**Arabidopsis thaliana At5g24165 ((thale cress) hypothetical protein)**

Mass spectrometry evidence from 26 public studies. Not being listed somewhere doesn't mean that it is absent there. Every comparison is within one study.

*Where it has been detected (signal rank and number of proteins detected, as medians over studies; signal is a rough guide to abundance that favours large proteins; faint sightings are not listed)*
leaf | rank 930 of 2600 (5 studies, 320 to 1400)
seedling | rank 1500 of 4300 (9 studies, middle half 1300 to 1700)
whole plant | rank 1700 of 4800 (4 studies, 1700 to 2700)
leaf epidermis (Arabidopsis thaliana with Fusarium graminearum) | rank 1700 of 3600 (1 study)
cultured cells | rank 1600 of 2800 (1 study)
shoot | rank 2700 of 4700 (2 studies, 1600 to 3700)
leaf epidermis | rank 2400 of 3700 (1 study)

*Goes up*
gnat7 knockout vs wild type — rosette leaves of 7-week-old Arabidopsis thaliana Col-0 plants grown in short days — 1.6x (n=4)
imbibed (48 h) vs after-ripened seeds, monosomal fraction — seeds of Arabidopsis thaliana accession Cvi-0 — 2.7x (n=3)
72 h white light vs 0 h (etiolated) — whole seedlings of Arabidopsis thaliana Col-0 grown 3 days in the dark — 30x (n=3)
96 h white light vs 0 h (etiolated) — whole seedlings of Arabidopsis thaliana Col-0 grown 3 days in the dark — 34x (n=3)

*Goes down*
pNHP1 line vs wild type — leaves of 28-day-old Arabidopsis thaliana plants — 1.5x (n=3)
pNHP2 line vs wild type — leaves of 28-day-old Arabidopsis thaliana plants — 1.5x (n=3)
var1-1 mutant vs wild type, under cold stress at 12 °C — whole Arabidopsis thaliana plants — 1.7x (n=3)
proUBQ10::sfGFP-MfnG (OMY-producing) vs wild type — shoots of 14-day-old Arabidopsis thaliana seedlings grown on MS Gelzan plates — 2.2x (n=3)
carbon starvation vs control with carbon — Arabidopsis thaliana Col-0 plants — 1.8x (n=4)
carbon starvation vs control with carbon, in atg5 knockout — Arabidopsis thaliana plants — 1.8x (n=4)
carbon starvation vs control with carbon, in atg7 knockout — Arabidopsis thaliana plants — 1.6x (n=4)
nitrogen starvation vs control with nitrogen, in atg7 knockout — Arabidopsis thaliana plants — 1.9x (n=4)
nitrogen starvation vs control with nitrogen, in atg8 nine-gene mutant — Arabidopsis thaliana plants — 1.8x (n=4)